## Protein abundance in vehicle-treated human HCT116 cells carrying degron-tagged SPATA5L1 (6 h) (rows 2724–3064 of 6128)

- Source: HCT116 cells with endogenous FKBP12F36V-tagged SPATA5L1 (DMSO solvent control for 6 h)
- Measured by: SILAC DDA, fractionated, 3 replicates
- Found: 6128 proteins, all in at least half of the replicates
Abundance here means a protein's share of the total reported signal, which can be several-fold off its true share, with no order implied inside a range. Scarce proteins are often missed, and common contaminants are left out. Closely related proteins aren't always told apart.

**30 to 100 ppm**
- AASDHPPT – L-aminoadipate-semialdehyde dehydrogenase-phosphopantetheinyl transferase
- ABHD14A-ACY1 – Aminoacylase-1
- ACSF2 – Medium-chain acyl-CoA ligase ACSF2, mitochondrial
- ACSL1 – Long-chain-fatty-acid--CoA ligase 1
- ADAMTS5 – A disintegrin and metalloproteinase with thrombospondin motifs 5
- AKAP9 – A-kinase anchor protein 9
- ALG1 – Chitobiosyldiphosphodolichol beta-mannosyltransferase
- ANK3 – Ankyrin-3
- ANKRD17 – Ankyrin repeat domain-containing protein 17
- ANKS1A – Ankyrin repeat and SAM domain-containing protein 1A
- APP – Amyloid-beta precursor protein
- ARHGEF10 – Rho guanine nucleotide exchange factor 10
- ARMCX3 – Armadillo repeat-containing X-linked protein 3
- ARPC5 – Actin-related protein 2/3 complex subunit 5
- ARPC5L – Actin-related protein 2/3 complex subunit 5-like protein
- ARVCF – Splicing regulator ARVCF
- ASPH – Aspartyl/asparaginyl beta-hydroxylase
- ATG5 – Autophagy protein 5
- ATP1B1 – Sodium/potassium-transporting ATPase subunit beta-1
- ATP2B4 – Plasma membrane calcium-transporting ATPase 4
- ATP6V1F – V-type proton ATPase subunit F
- ATRIP – ATR-interacting protein
- B2M – Beta-2-microglobulin
- BNIP1 – Vesicle transport protein SEC20
- BUD23 – 18S rRNA (guanine-N(7))-methyltransferase
- BUD31 – Protein BUD31 homolog
- C8orf33 – UPF0488 protein C8orf33
- C8orf82 – UPF0598 protein C8orf82
- CARMIL1 – F-actin-uncapping protein LRRC16A
- CBFB – Core-binding factor subunit beta
- CD151 – CD151 antigen
- CDK5 – Cyclin-dependent kinase 5
- CDK5RAP3 – CDK5 regulatory subunit-associated protein 3
- CFDP1 – Craniofacial development protein 1
- CFL2 – Cofilin-2
- CHD8 – Chromodomain-helicase-DNA-binding protein 8
- CIP2A – Protein CIP2A
- COG2 – Conserved oligomeric Golgi complex subunit 2
- COMMD3-BMI1 – Polycomb complex protein BMI-1
- COPS7A – COP9 signalosome complex subunit 7a
- COQ9 – Ubiquinone biosynthesis protein COQ9, mitochondrial
- COX20 – Cytochrome c oxidase assembly protein COX20, mitochondrial
- COX7A2L – Cytochrome c oxidase subunit 7A2-like, mitochondrial
- CRAT – Carnitine O-acetyltransferase
- CREB1 – Cyclic AMP-responsive element-binding protein 1
- CTCF – Transcriptional repressor CTCF
- CTU1 – Cytoplasmic tRNA 2-thiolation protein 1
- CTU2 – Cytoplasmic tRNA 2-thiolation protein 2
- CUX1 – Homeobox protein cut-like
- CWC15 – Spliceosome-associated protein CWC15 homolog
- CWC27 – Spliceosome-associated protein CWC27 homolog
- CXADR – Coxsackievirus and adenovirus receptor
- CYP51A1 – Lanosterol 14-alpha demethylase
- DCUN1D5 – DCN1-like protein 5
- DHX40 – Probable ATP-dependent RNA helicase DHX40
- DIP2B – Disco-interacting protein 2 homolog B
- DNAJA4 – DnaJ homolog subfamily A member 4
- DPCD – Protein DPCD
- DR1 – Protein Dr1
- DST – Dystonin
- DUS3L – tRNA-dihydrouridine(47) synthase [NAD(P)(+)]-like
- EFL1 – Elongation factor-like GTPase 1
- EHBP1L1 – EH domain-binding protein 1-like protein 1
- EIF2B4
- EIF2D – Eukaryotic translation initiation factor 2D
- ELMOD2 – ELMO domain-containing protein 2
- EMC8 – ER membrane protein complex subunit 8
- ENPP4 – Bis(5'-adenosyl)-triphosphatase ENPP4
- ENY2 – Transcription and mRNA export factor ENY2
- ERI1 – 3'-5' exoribonuclease 1
- EXOC7 – Exocyst complex component 7
- EXOSC1 – Exosome complex component CSL4
- EXOSC2 – Exosome complex component RRP4
- FAM114A2 – Protein FAM114A2
- FAU – Ubiquitin-like FUBI-ribosomal protein eS30 fusion protein
- FHIT – Bis(5'-adenosyl)-triphosphatase
- FKBP8 – Peptidyl-prolyl cis-trans isomerase FKBP8
- FN3KRP – Ketosamine-3-kinase
- FOXK2 – Forkhead box protein K2
- GAMT – Guanidinoacetate N-methyltransferase
- GATAD2A – Transcriptional repressor p66-alpha
- GET4 – Golgi to ER traffic protein 4 homolog
- GLB1 – Beta-galactosidase
- GLIPR2 – Golgi-associated plant pathogenesis-related protein 1
- GLYR1 – Cytokine-like nuclear factor N-PAC
- GNAI3 – Guanine nucleotide-binding protein G(i) subunit alpha-3
- GNG10 – Guanine nucleotide-binding protein G(I)/G(S)/G(O) subunit gamma-10
- GOLT1B – Vesicle transport protein GOT1B
- GRIPAP1 – GRIP1-associated protein 1
- GSK3B – Glycogen synthase kinase-3 beta
- GTPBP1 – GTP-binding protein 1
- GYS1 – Glycogen [starch] synthase, muscle
- HEBP2 – Heme-binding protein 2
- HGH1 – Protein HGH1 homolog
- HSDL1 – Inactive hydroxysteroid dehydrogenase-like protein 1
- HSPA13 – Heat shock 70 kDa protein 13
- IFT27 – Intraflagellar transport protein 27 homolog
- INTS5 – Integrator complex subunit 5
- IREB2 – Iron-responsive element-binding protein 2
- ITGAV – Integrin alpha-V
- JUNB – Transcription factor JunB
- KITLG – Kit ligand
- KLC2 – Kinesin light chain 2
- KNOP1 – Lysine-rich nucleolar protein 1
- KRT20 – Keratin, type I cytoskeletal 20
- L1CAM – Neural cell adhesion molecule L1
- L2HGDH – L-2-hydroxyglutarate dehydrogenase, mitochondrial
- LAMC1 – Laminin subunit gamma-1
- LAMTOR3 – Ragulator complex protein LAMTOR3
- LAS1L – Ribosomal biogenesis protein LAS1L
- LDLR – Low-density lipoprotein receptor
- LGALSL – Galectin-related protein
- LGMN – Legumain
- LIG1 – DNA ligase 1
- LIMD1 – LIM domain-containing protein 1
- LPGAT1 – Acyl-CoA:lysophosphatidylglycerol acyltransferase 1
- LRCH3 – DISP complex protein LRCH3
- LSM14B – Protein LSM14 homolog B
- MAGED2 – Melanoma-associated antigen D2
- MAPK3 – Mitogen-activated protein kinase 3
- MBD3 – Methyl-CpG-binding domain protein 3
- MBNL2 – Muscleblind like splicing regulator 2
- MCM3AP – Germinal-center associated nuclear protein
- MED12 – Mediator of RNA polymerase II transcription subunit 12
- MEPCE – 7SK snRNA methylphosphate capping enzyme
- MFF – Mitochondrial fission factor
- MIA2 – Melanoma inhibitory activity protein 2
- MKKS – Alternative protein MKKS
- MPDU1 – Mannose-P-dolichol utilization defect 1 protein
- MPHOSPH8 – M-phase phosphoprotein 8
- MRPL14 – Large ribosomal subunit protein uL14m
- MRPL18 – Large ribosomal subunit protein uL18m
- MRPL58 – Large ribosomal subunit protein mL62
- MRPS11 – Small ribosomal subunit protein uS11m
- MRPS17 – Small ribosomal subunit protein uS17m
- MT-CO3 – Cytochrome c oxidase subunit 3
- MTHFS – 5-formyltetrahydrofolate cyclo-ligase
- MXRA7 – Matrix-remodeling-associated protein 7
- NCBP3 – Nuclear cap-binding protein subunit 3
- NDUFA2 – NADH dehydrogenase [ubiquinone] 1 alpha subcomplex subunit 2
- NFATC2IP – NFATC2-interacting protein
- NFIC – Nuclear factor 1 C-type
- NFXL1 – NF-X1-type zinc finger protein NFXL1
- NHSL3 – NHS-like protein 3
- NLRP2 – NACHT, LRR and PYD domains-containing protein 2
- NME3 – Nucleoside diphosphate kinase 3
- NOA1 – Nitric oxide-associated protein 1
- NOL8 – Nucleolar protein 8
- NOVA2 – RNA-binding protein Nova-2
- NPTN – Neuroplastin
- NUDCD3 – NudC domain-containing protein 3
- NUDT15 – Nucleotide triphosphate diphosphatase NUDT15
- NUDT2 – Bis(5'-nucleosyl)-tetraphosphatase [asymmetrical]
- OTUD4 – OTU domain-containing protein 4
- OXA1L – Mitochondrial inner membrane protein OXA1L
- PALD1 – Paladin
- PARP4 – Protein mono-ADP-ribosyltransferase PARP4
- PARS2 – Probable proline--tRNA ligase, mitochondrial
- PDLIM2 – PDZ and LIM domain protein 2
- PEA15 – Astrocytic phosphoprotein PEA-15
- PHC2 – Polyhomeotic-like protein 2
- PHLDA2 – Pleckstrin homology-like domain family A member 2
- PIGS – GPI-anchor transamidase component PIGS
- PIK3C2A – Phosphatidylinositol 4-phosphate 3-kinase C2 domain-containing subunit alpha
- PLD2 – Phospholipase D2
- POLD1 – DNA polymerase delta catalytic subunit
- POLR3A – DNA-directed RNA polymerase III subunit RPC1
- PON2 – Serum paraoxonase/arylesterase 2
- POU2F1 – POU domain, class 2, transcription factor 1
- PPHLN1 – Periphilin-1
- PPP1R14B – Protein phosphatase 1 regulatory subunit 14B
- PPP1R21 – Protein phosphatase 1 regulatory subunit 21
- PPP2R5E – Serine/threonine-protein phosphatase 2A 56 kDa regulatory subunit epsilon isoform
- PPWD1 – Peptidylprolyl isomerase domain and WD repeat-containing protein 1
- PQBP1 – Polyglutamine-binding protein 1
- PREB – Guanine nucleotide-exchange factor SEC12
- PRMT3 – Protein arginine N-methyltransferase 3
- PRPF38A – Pre-mRNA-splicing factor 38A
- PRPF38B – Pre-mRNA-splicing factor 38B
- PRPSAP1 – Phosphoribosyl pyrophosphate synthase-associated protein 1
- PRRC1 – Protein PRRC1
- PTRHD1 – Putative peptidyl-tRNA hydrolase PTRHD1
- PUM2 – Pumilio homolog 2
- PWP1 – Periodic tryptophan protein 1 homolog
- RAB3D – Ras-related protein Rab-3D
- RABEP1 – Rab GTPase-binding effector protein 1
- RACGAP1 – Rac GTPase-activating protein 1
- RAD23A – UV excision repair protein RAD23 homolog A
- RAMAC/RAMACL – RNA guanine-N7 methyltransferase activating subunit
- RBFOX2/RBFOX1 – RNA binding protein fox-1 homolog 2
- RBM22 – Pre-mRNA-splicing factor RBM22
- RBM6 – RNA-binding protein 6
- RBP7 – Retinoid-binding protein 7
- RECQL5 – ATP-dependent DNA helicase Q5
- REXO4 – RNA exonuclease 4
- RHOT2 – Mitochondrial Rho GTPase 2
- RIF1 – Telomere-associated protein RIF1
- RMDN3 – Regulator of microtubule dynamics protein 3
- RNGTT – mRNA-capping enzyme
- RPS6KB1 – Ribosomal protein S6 kinase beta-1
- RRAS2 – Ras-related protein R-Ras2
- RRM2 – Ribonucleoside-diphosphate reductase subunit M2
- RRP8 – Ribosomal RNA-processing protein 8
- RTF1 – RNA polymerase-associated protein RTF1 homolog
- RTKN – Rhotekin
- SACM1L – Phosphatidylinositol-3-phosphatase SAC1
- SDE2 – Splicing regulator SDE2
- SEH1L – Nucleoporin SEH1
- SIPA1 – Signal-induced proliferation-associated protein 1
- SLC25A19 – Mitochondrial thiamine pyrophosphate carrier
- SLC35E1 – Solute carrier family 35 member E1
- SLC44A2 – Choline transporter-like protein 2
- SLC4A2 – Anion exchange protein 2
- SLC7A1 – High affinity cationic amino acid transporter 1
- SMPDL3B – Acid sphingomyelinase-like phosphodiesterase 3b
- SMYD5 – Protein-lysine N-trimethyltransferase SMYD5
- SNAP29 – Synaptosomal-associated protein 29
- SNIP1 – Smad nuclear-interacting protein 1
- SNRPD1 – Small nuclear ribonucleoprotein Sm D1
- SPINT2 – Kunitz-type protease inhibitor 2
- SPOUT1 – 28S rRNA (uridine-N(3))-methyltransferase
- SQLE – Squalene monooxygenase
- SRBD1 – S1 RNA-binding domain-containing protein 1
- SREK1 – Splicing regulatory glutamine/lysine-rich protein 1
- STRN4 – Striatin-4
- STX3 – Syntaxin-3
- STXBP1 – Syntaxin-binding protein 1
- SUGP1 – SURP and G-patch domain-containing protein 1
- SUMF2 – Inactive C-alpha-formylglycine-generating enzyme 2
- SUZ12 – Polycomb protein SUZ12
- SYPL1 – Synaptophysin-like protein 1
- TAF9 – Transcription initiation factor TFIID subunit 9
- TBC1D24 – TBC1 domain family member 24
- TIMM10 – Mitochondrial import inner membrane translocase subunit Tim10
- TK1 – Thymidine kinase, cytosolic
- TMA16 – Translation machinery-associated protein 16
- TMED5 – Transmembrane emp24 domain-containing protein 5
- TMEM11 – Transmembrane protein 11, mitochondrial
- TMEM205 – Transmembrane protein 205
- TMEM63B – Mechanosensitive cation channel TMEM63B
- TOLLIP – Toll-interacting protein
- TONSL – Tonsoku-like protein
- TRIM2 – Tripartite motif-containing protein 2
- TRPM4 – Transient receptor potential cation channel subfamily M member 4
- TSC22D4 – TSC22 domain family protein 4
- TSSC4 – U5 small nuclear ribonucleoprotein TSSC4
- TTC17 – Tetratricopeptide repeat protein 17
- TTC19 – Tetratricopeptide repeat protein 19, mitochondrial
- TTC9C – Tetratricopeptide repeat protein 9C
- TXN2 – Thioredoxin, mitochondrial
- UAP1L1 – UDP-N-acetylhexosamine pyrophosphorylase-like protein 1
- UBE3C – Ubiquitin-protein ligase E3C
- UBE4A – Ubiquitin conjugation factor E4 A
- UBXN4 – UBX domain-containing protein 4
- UCK2 – Uridine-cytidine kinase 2
- UQCC2 – Ubiquinol-cytochrome c reductase complex assembly factor 2
- USP19 – Ubiquitin carboxyl-terminal hydrolase 19
- UTP11 – Probable U3 small nucleolar RNA-associated protein 11
- WASF2 – Actin-binding protein WASF2
- WDFY1 – WD repeat and FYVE domain-containing protein 1
- WDHD1 – WD repeat and HMG-box DNA-binding protein 1
- WDR11 – WD repeat-containing protein 11
- WNK1 – Serine/threonine-protein kinase WNK1
- XPC – DNA repair protein complementing XP-C cells
- XRCC4 – DNA repair protein XRCC4
- YTHDC1 – YTH domain-containing protein 1
- YTHDF1 – YTH domain-containing family protein 1
- ZC3H13 – Zinc finger CCCH domain-containing protein 13
- ZC3H4 – Zinc finger CCCH domain-containing protein 4
- ZCCHC8 – Zinc finger CCHC domain-containing protein 8
- ZFP91 – E3 ubiquitin-protein ligase ZFP91
- ZNF280C – Zinc finger protein 280C
- ZNF512 – Zinc finger protein 512
- ZNG1A – Zinc-regulated GTPase metalloprotein activator 1A

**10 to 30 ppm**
- ACAA2 – 3-ketoacyl-CoA thiolase, mitochondrial
- ACTR10 – Actin-related protein 10
- AGGF1 – Angiogenic factor with G patch and FHA domains 1
- ARHGEF2 – Rho guanine nucleotide exchange factor 2
- ARIH2 – E3 ubiquitin-protein ligase ARIH2
- ASCC2 – Activating signal cointegrator 1 complex subunit 2
- ASH2L – Set1/Ash2 histone methyltransferase complex subunit ASH2
- ASPSCR1 – Tether containing UBX domain for GLUT4
- ATP6AP2 – Renin receptor
- C9orf78 – Splicing factor C9orf78
- CCDC25 – Coiled-coil domain-containing protein 25
- CNOT11 – CCR4-NOT transcription complex subunit 11
- COG1 – Conserved oligomeric Golgi complex subunit 1
- CRLF3 – Cytokine receptor-like factor 3
- CSTF2T – Cleavage stimulation factor subunit 2 tau variant
- DDX41 – Probable ATP-dependent RNA helicase DDX41
- DDX55 – ATP-dependent RNA helicase DDX55
- DPP9 – Dipeptidyl peptidase 9
- DVL2 – Segment polarity protein dishevelled homolog DVL-2
- EGLN1 – Egl nine homolog 1
- EXD2 – Exonuclease 3'-5' domain-containing protein 2
- FERMT2 – Fermitin family homolog 2
- FOSL1 – Fos-related antigen 1
- GATC – Glutamyl-tRNA(Gln) amidotransferase subunit C, mitochondrial
- GTF2H2/GTF2H2C – General transcription factor IIH subunit 2
- GTF3C1 – General transcription factor 3C polypeptide 1
- GTF3C2 – General transcription factor 3C polypeptide 2
- HDHD3 – Haloacid dehalogenase-like hydrolase domain-containing protein 3
- HSPBP1 – Hsp70-binding protein 1
- JUND – Transcription factor JunD
- MAP1LC3B/MAP1LC3B2/MAP1LC3A – Microtubule-associated protein 1 light chain 3 beta
- MBD2 – Methyl-CpG-binding domain protein 2
- METTL15 – 12S rRNA N(4)-cytidine methyltransferase METTL15
- MGST1 – Microsomal glutathione S-transferase 1
- MRPL21 – Large ribosomal subunit protein bL21m
- NCSTN – Nicastrin
- NDUFB11 – NADH dehydrogenase [ubiquinone] 1 beta subcomplex subunit 11, mitochondrial
- NOL3 – Nucleolar protein 3
- PCCB – Propionyl-CoA carboxylase beta chain, mitochondrial
- PHF23 – PHD finger protein 23
- POFUT1 – GDP-fucose protein O-fucosyltransferase 1
- POM121 – Nuclear envelope pore membrane protein POM 121
- PTGR1 – Prostaglandin reductase 1
- RIC8A – Chaperone Ric-8A
- RILPL1 – RILP-like protein 1
- RPIA – Ribose-5-phosphate isomerase
- SCARB2 – Lysosome membrane protein 2
- SIL1 – Nucleotide exchange factor SIL1
- SLK – STE20-like serine/threonine-protein kinase
- SRA1 – Steroid receptor RNA activator 1
- SRGAP1 – SLIT-ROBO Rho GTPase-activating protein 1
- STARD9 – StAR-related lipid transfer protein 9
- TACC1 – Transforming acidic coiled-coil-containing protein 1
- THNSL1 – Threonine synthase-like 1
- TIMM8B – Mitochondrial import inner membrane translocase subunit Tim8 B
- TM9SF3 – Transmembrane 9 superfamily member 3
- TMEM41B – Transmembrane protein 41B
- TOR1B – Torsin-1B
- TOX4 – TOX high mobility group box family member 4
- TPBG – Trophoblast glycoprotein
- TRAF2 – TNF receptor-associated factor 2
- TTI1 – TELO2-interacting protein 1 homolog
- UBE2Q1 – Ubiquitin-conjugating enzyme E2 Q1
- USP36 – Ubiquitin carboxyl-terminal hydrolase 36
- VWA8 – von Willebrand factor A domain-containing protein 8
- YTHDC2 – 3'-5' RNA helicase YTHDC2
- ZMYM4 – Zinc finger MYM-type protein 4